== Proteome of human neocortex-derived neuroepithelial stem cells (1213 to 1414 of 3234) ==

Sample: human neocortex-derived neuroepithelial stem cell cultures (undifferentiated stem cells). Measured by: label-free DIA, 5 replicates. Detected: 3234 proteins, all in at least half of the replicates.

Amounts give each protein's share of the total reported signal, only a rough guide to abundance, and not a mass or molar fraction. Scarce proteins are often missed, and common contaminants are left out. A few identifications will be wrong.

1213. CSNK2B, Casein kinase II subunit beta [P67870] | 0.014%
1214. UBR4, E3 ubiquitin-protein ligase UBR4 [Q5T4S7] | 0.014%
1215. DSP, Desmoplakin [P15924] | 0.014%
1216. FUS, RNA-binding protein FUS [P35637] | 0.014%
1217. STAT3, Signal transducer and activator of transcription 3 [P40763] | 0.014%
1218. ENDOD1, Endonuclease domain-containing 1 protein [O94919] | 0.014%
1219. STAT1, Signal transducer and activator of transcription 1-alpha/beta [P42224] | 0.014%
1220. MRPL1, Large ribosomal subunit protein uL1m [Q9BYD6] | 0.014%
1221. ACOT13, Acyl-coenzyme A thioesterase 13 [Q9NPJ3] | 0.014%
1222. PGAM5, Serine/threonine-protein phosphatase PGAM5, mitochondrial [Q96HS1] | 0.014%
1223. SAFB, Scaffold attachment factor B1 [Q15424] | 0.014%
1224. STX7, Syntaxin-7 [O15400] | 0.014%
1225. PLXNB2, Plexin-B2 [O15031] | 0.014%
1226. CBX5, Chromobox protein homolog 5 [P45973] | 0.014%
1227. ARL2, ADP-ribosylation factor-like protein 2 [P36404] | 0.014%
1228. FAM98B, Protein FAM98B [Q52LJ0] | 0.014%
1229. PPP5C, Serine/threonine-protein phosphatase 5 [P53041] | 0.014%
1230. SNX2, Sorting nexin-2 [O60749] | 0.014%
1231. MAGT1, Dolichyl-diphosphooligosaccharide--protein glycosyltransferase subunit MAGT1 [Q9H0U3] | 0.014%
1232. POLDIP3, Polymerase delta-interacting protein 3 [Q9BY77] | 0.014%
1233. CDH2, Cadherin-2 [P19022] | 0.014%
1234. FAM120A, Constitutive coactivator of PPAR-gamma-like protein 1 [Q9NZB2] | 0.014%
1235. EIF1AX, Eukaryotic translation initiation factor 1A, X-chromosomal [P47813] | 0.014%
1236. UFL1, E3 UFM1-protein ligase 1 [O94874] | 0.014%
1237. APPL1, DCC-interacting protein 13-alpha [Q9UKG1] | 0.014%
1238. COX5A, Cytochrome c oxidase subunit 5A, mitochondrial [P20674] | 0.014%
1239. TNPO3, Transportin-3 [Q9Y5L0] | 0.014%
1240. RAB2A, Ras-related protein Rab-2A [P61019] | 0.014%
1241. DKC1, H/ACA ribonucleoprotein complex subunit DKC1 [O60832] | 0.014%
1242. AP1M2, AP-1 complex subunit mu-2 [Q9Y6Q5] | 0.014%
1243. RNF31, E3 ubiquitin-protein ligase RNF31 [Q96EP0] | 0.014%
1244. TSFM, Elongation factor Ts, mitochondrial [P43897] | 0.014%
1245. SEC24C, Protein transport protein Sec24C [P53992] | 0.014%
1246. EIF2A, Eukaryotic translation initiation factor 2A [Q9BY44] | 0.014%
1247. BPGM, Bisphosphoglycerate mutase [P07738] | 0.014%
1248. PRPF3, U4/U6 small nuclear ribonucleoprotein Prp3 [O43395] | 0.014%
1249. CTPS2, CTP synthase 2 [Q9NRF8] | 0.014%
1250. SUMO1P1, Small ubiquitin-related modifier 5 [G2XKQ0] | 0.014%
1251. BOLA2, BolA-like protein 2 [Q9H3K6] | 0.014%
1252. PFAS, Phosphoribosylformylglycinamidine synthase [O15067] | 0.014%
1253. DTD1, D-aminoacyl-tRNA deacylase 1 [Q8TEA8] | 0.014%
1254. BCLAF1, Bcl-2-associated transcription factor 1 [Q9NYF8] | 0.014%
1255. CTSC, Dipeptidyl peptidase 1 [P53634] | 0.014%
1256. SGPL1, Sphingosine-1-phosphate lyase 1 [O95470] | 0.014%
1257. DNMT1, DNA (cytosine-5)-methyltransferase 1 [P26358] | 0.014%
1258. ACOT1, Acyl-coenzyme A thioesterase 1 [Q86TX2] | 0.014%
1259. BAG2, BAG family molecular chaperone regulator 2 [O95816] | 0.014%
1260. TMED10, Transmembrane emp24 domain-containing protein 10 [P49755] | 0.014%
1261. CIAO1, Probable cytosolic iron-sulfur protein assembly protein CIAO1 [O76071] | 0.014%
1262. WDR18, WD repeat-containing protein 18 [Q9BV38] | 0.014%
1263. COPE, Coatomer subunit epsilon [O14579] | 0.014%
1264. CD81, CD81 antigen [P60033] | 0.014%
1265. COPS6, COP9 signalosome complex subunit 6 [Q7L5N1] | 0.014%
1266. UBE2I, SUMO-conjugating enzyme UBC9 [P63279] | 0.013%
1267. FUBP3, Far upstream element-binding protein 3 [Q96I24] | 0.013%
1268. PPP4C, Serine/threonine-protein phosphatase 4 catalytic subunit [P60510] | 0.013%
1269. DOCK7, Dedicator of cytokinesis protein 7 [Q96N67] | 0.013%
1270. ROCK2, Rho-associated protein kinase 2 [O75116] | 0.013%
1271. PLAA, Phospholipase A-2-activating protein [Q9Y263] | 0.013%
1272. PIPOX, Peroxisomal sarcosine oxidase [Q9P0Z9] | 0.013%
1273. MSI2, RNA-binding protein Musashi homolog 2 [Q96DH6] | 0.013%
1274. COPS5, COP9 signalosome complex subunit 5 [Q92905] | 0.013%
1275. MAD2L1, Mitotic spindle assembly checkpoint protein MAD2A [Q13257] | 0.013%
1276. CYP51A1, Lanosterol 14-alpha demethylase [Q16850] | 0.013%
1277. NIT1, Deaminated glutathione amidase [Q86X76] | 0.013%
1278. KTN1, Kinectin [Q86UP2] | 0.013%
1279. LSM2, U6 snRNA-associated Sm-like protein LSm2 [Q9Y333] | 0.013%
1280. MYO1C, Unconventional myosin-Ic [O00159] | 0.013%
1281. ABCD3, ATP-binding cassette sub-family D member 3 [P28288] | 0.013%
1282. RAD50, DNA repair protein RAD50 [Q92878] | 0.013%
1283. INF2, Inverted formin-2 [Q27J81] | 0.013%
1284. AKT3, RAC-gamma serine/threonine-protein kinase [Q9Y243] | 0.013%
1285. AP1S2, AP-1 complex subunit sigma-2 [P56377] | 0.013%
1286. CTBP1, C-terminal-binding protein 1 [Q13363] | 0.013%
1287. SNX27, Sorting nexin-27 [Q96L92] | 0.013%
1288. PDCL3, Phosducin-like protein 3 [Q9H2J4] | 0.013%
1289. CLASP1, CLIP-associating protein 1 [Q7Z460] | 0.013%
1290. SLC12A2, Solute carrier family 12 member 2 [P55011] | 0.013%
1291. EDF1, Endothelial differentiation-related factor 1 [O60869] | 0.013%
1292. GTF2F2, General transcription factor IIF subunit 2 [P13984] | 0.013%
1293. XPO7, Exportin-7 [Q9UIA9] | 0.013%
1294. FKBP1A, Peptidyl-prolyl cis-trans isomerase FKBP1A [P62942] | 0.013%
1295. SSR4, Translocon-associated protein subunit delta [P51571] | 0.013%
1296. RP2, Protein XRP2 [O75695] | 0.013%
1297. DNASE2, Deoxyribonuclease-2-alpha [O00115] | 0.013%
1298. CLTB, Clathrin light chain B [P09497] | 0.013%
1299. ELOC, Elongin-C [Q15369] | 0.013%
1300. PARVA, Alpha-parvin [Q9NVD7] | 0.013%
1301. ALDH1A1, Aldehyde dehydrogenase 1A1 [P00352] | 0.013%
1302. SRSF3, Serine/arginine-rich splicing factor 3 [P84103] | 0.013%
1303. SLC25A20, Mitochondrial carnitine/acylcarnitine carrier protein [O43772] | 0.013%
1304. CAD, Multifunctional protein CAD [P27708] | 0.013%
1305. LAMB1, Laminin subunit beta-1 [P07942] | 0.013%
1306. LETM1, Mitochondrial proton/calcium exchanger protein [O95202] | 0.013%
1307. CYB5A, Cytochrome b5 [P00167] | 0.013%
1308. ALDH1B1, Aldehyde dehydrogenase X, mitochondrial [P30837] | 0.013%
1309. GCA, Grancalcin [P28676] | 0.013%
1310. NRDC, Nardilysin [O43847] | 0.013%
1311. IDI1, Isopentenyl-diphosphate Delta-isomerase 1 [Q13907] | 0.013%
1312. GCC2, GRIP and coiled-coil domain-containing protein 2 [Q8IWJ2] | 0.013%
1313. CSNK2A3, Casein kinase II subunit alpha 3 [Q8NEV1] | 0.013%
1314. BTF3L4, Transcription factor BTF3 homolog 4 [Q96K17] | 0.013%
1315. PODXL, Podocalyxin [O00592] | 0.013%
1316. SMC1A, Structural maintenance of chromosomes protein 1A [Q14683] | 0.013%
1317. CRIP2, Cysteine-rich protein 2 [P52943] | 0.013%
1318. MMS19, MMS19 nucleotide excision repair protein homolog [Q96T76] | 0.013%
1319. TOP1MT, DNA topoisomerase I, mitochondrial [Q969P6] | 0.013%
1320. MVK, Mevalonate kinase [Q03426] | 0.013%
1321. AGRN, Agrin [O00468] | 0.013%
1322. NCEH1, Neutral cholesterol ester hydrolase 1 [Q6PIU2] | 0.013%
1323. SORD, Sorbitol dehydrogenase [Q00796] | 0.013%
1324. PSIP1, PC4 and SFRS1-interacting protein [O75475] | 0.013%
1325. PCYOX1L, Prenylcysteine oxidase 1-like [Q8NBM8] | 0.013%
1326. ACIN1, Apoptotic chromatin condensation inducer in the nucleus [Q9UKV3] | 0.013%
1327. CBFB, Core-binding factor subunit beta [Q13951] | 0.013%
1328. RHOG, Rho-related GTP-binding protein RhoG [P84095] | 0.013%
1329. CRKL, Crk-like protein [P46109] | 0.013%
1330. UBE2Z, Ubiquitin-conjugating enzyme E2 Z [Q9H832] | 0.013%
1331. TPR, Nucleoprotein TPR [P12270] | 0.012%
1332. NAT10, RNA cytidine acetyltransferase [Q9H0A0] | 0.012%
1333. NUP88, Nuclear pore complex protein Nup88 [Q99567] | 0.012%
1334. ACTR10, Actin-related protein 10 [Q9NZ32] | 0.012%
1335. CSK, Tyrosine-protein kinase CSK [P41240] | 0.012%
1336. POFUT2, GDP-fucose protein O-fucosyltransferase 2 [Q9Y2G5] | 0.012%
1337. CLPTM1, Putative lipid scramblase CLPTM1 [O96005] | 0.012%
1338. CBL, E3 ubiquitin-protein ligase CBL [P22681] | 0.012%
1339. SAMM50, Sorting and assembly machinery component 50 homolog [Q9Y512] | 0.012%
1340. DPP7, Dipeptidyl peptidase 2 [Q9UHL4] | 0.012%
1341. DBI, Acyl-CoA-binding protein [P07108] | 0.012%
1342. STK39, STE20/SPS1-related proline-alanine-rich protein kinase [Q9UEW8] | 0.012%
1343. SNRPB2, U2 small nuclear ribonucleoprotein B'' [P08579] | 0.012%
1344. SF3A3, Splicing factor 3A subunit 3 [Q12874] | 0.012%
1345. MTARC2, Mitochondrial amidoxime reducing component 2 [Q969Z3] | 0.012%
1346. TRMT112, Multifunctional methyltransferase subunit TRM112-like protein [Q9UI30] | 0.012%
1347. ESYT2, Extended synaptotagmin-2 [A0FGR8] | 0.012%
1348. KPNA2, Importin subunit alpha-1 [P52292] | 0.012%
1349. ATAD1, Outer mitochondrial transmembrane helix translocase [Q8NBU5] | 0.012%
1350. SRRT, Serrate RNA effector molecule homolog [Q9BXP5] | 0.012%
1351. GSK3B, Glycogen synthase kinase-3 beta [P49841] | 0.012%
1352. CORO2B, Coronin-2B [Q9UQ03] | 0.012%
1353. MMP14, Matrix metalloproteinase-14 [P50281] | 0.012%
1354. NIPSNAP2, Protein NipSnap homolog 2 [O75323] | 0.012%
1355. RFTN1, Raftlin [Q14699] | 0.012%
1356. GAA, Lysosomal alpha-glucosidase [P10253] | 0.012%
1357. STAU1, Double-stranded RNA-binding protein Staufen homolog 1 [O95793] | 0.012%
1358. ACYP1, Acylphosphatase-1 [P07311] | 0.012%
1359. CNBP, CCHC-type zinc finger nucleic acid binding protein [P62633] | 0.012%
1360. ERO1A, ERO1-like protein alpha [Q96HE7] | 0.012%
1361. UBXN4, UBX domain-containing protein 4 [Q92575] | 0.012%
1362. PRRC2C, Protein PRRC2C [Q9Y520] | 0.012%
1363. IAH1, Isoamyl acetate-hydrolyzing esterase 1 homolog [Q2TAA2] | 0.012%
1364. ITPA, Inosine triphosphate pyrophosphatase [Q9BY32] | 0.012%
1365. IDE, Insulin-degrading enzyme [P14735] | 0.012%
1366. PDCD10, Programmed cell death protein 10 [Q9BUL8] | 0.012%
1367. DDX39A, ATP-dependent RNA helicase DDX39A [O00148] | 0.012%
1368. ATP6V1H, V-type proton ATPase subunit H [Q9UI12] | 0.012%
1369. FAM114A1, Protein NOXP20 [Q8IWE2] | 0.012%
1370. PIGT, GPI-anchor transamidase component PIGT [Q969N2] | 0.012%
1371. SAMHD1, Deoxynucleoside triphosphate triphosphohydrolase SAMHD1 [Q9Y3Z3] | 0.012%
1372. GNE, Bifunctional UDP-N-acetylglucosamine 2-epimerase/N-acetylmannosamine kinase [Q9Y223] | 0.012%
1373. ZMPSTE24, CAAX prenyl protease 1 homolog [O75844] | 0.012%
1374. MPST, 3-mercaptopyruvate sulfurtransferase [P25325] | 0.012%
1375. PRTFDC1, Phosphoribosyltransferase domain-containing protein 1 [Q9NRG1] | 0.012%
1376. HCFC1, Host cell factor 1 [P51610] | 0.012%
1377. EIF2S2, Eukaryotic translation initiation factor 2 subunit 2 [P20042] | 0.012%
1378. HMOX2, Heme oxygenase 2 [P30519] | 0.012%
1379. AGK, Acylglycerol kinase, mitochondrial [Q53H12] | 0.012%
1380. SNRPA, U1 small nuclear ribonucleoprotein A [P09012] | 0.012%
1381. GTF2F1, General transcription factor IIF subunit 1 [P35269] | 0.012%
1382. PAWR, PRKC apoptosis WT1 regulator protein [Q96IZ0] | 0.012%
1383. PBDC1, Protein PBDC1 [Q9BVG4] | 0.012%
1384. OXSR1, Serine/threonine-protein kinase OSR1 [O95747] | 0.012%
1385. NUP205, Nuclear pore complex protein Nup205 [Q92621] | 0.012%
1386. EXOSC6, Exosome complex component MTR3 [Q5RKV6] | 0.012%
1387. MAPK8IP3, C-Jun-amino-terminal kinase-interacting protein 3 [Q9UPT6] | 0.012%
1388. TMEM106B, Transmembrane protein 106B [Q9NUM4] | 0.012%
1389. TMX2, Thioredoxin-related transmembrane protein 2 [Q9Y320] | 0.012%
1390. UBE2V2, Ubiquitin-conjugating enzyme E2 variant 2 [Q15819] | 0.012%
1391. DNAJC9, DnaJ homolog subfamily C member 9 [Q8WXX5] | 0.012%
1392. SRC, Proto-oncogene tyrosine-protein kinase Src [P12931] | 0.012%
1393. COL4A2, Collagen alpha-2(IV) chain [P08572] | 0.012%
1394. OGA, Protein O-GlcNAcase [O60502] | 0.012%
1395. GCSH, Glycine cleavage system H protein, mitochondrial [P23434] | 0.012%
1396. TCEA1, Transcription elongation factor A protein 1 [P23193] | 0.012%
1397. PSMC5, 26S proteasome regulatory subunit 8 [P62195] | 0.012%
1398. NTPCR, Cancer-related nucleoside-triphosphatase [Q9BSD7] | 0.011%
1399. AP3D1, AP-3 complex subunit delta-1 [O14617] | 0.011%
1400. RNPS1, RNA-binding protein with serine-rich domain 1 [Q15287] | 0.011%
1401. SEPTIN8, Septin-8 [Q92599] | 0.011%
1402. PPCS, Phosphopantothenate--cysteine ligase [Q9HAB8] | 0.011%
1403. ATP6AP1, V-type proton ATPase subunit S1 [Q15904] | 0.011%
1404. PRPF31, U4/U6 small nuclear ribonucleoprotein Prp31 [Q8WWY3] | 0.011%
1405. VASP, Vasodilator-stimulated phosphoprotein [P50552] | 0.011%
1406. RAB13, Ras-related protein Rab-13 [P51153] | 0.011%
1407. RER1, Protein RER1 [O15258] | 0.011%
1408. EEA1, Early endosome antigen 1 [Q15075] | 0.011%
1409. GPD1L, Glycerol-3-phosphate dehydrogenase 1-like protein [Q8N335] | 0.011%
1410. HSPA2, Heat shock-related 70 kDa protein 2 [P54652] | 0.011%
1411. MRPL58, Large ribosomal subunit protein mL62 [Q14197] | 0.011%
1412. PLCG1, 1-phosphatidylinositol 4,5-bisphosphate phosphodiesterase gamma-1 [P19174] | 0.011%
1413. EIF2B5, Translation initiation factor eIF2B subunit epsilon [Q13144] | 0.011%
1414. ARF3, ADP-ribosylation factor 3 [P61204] | 0.011%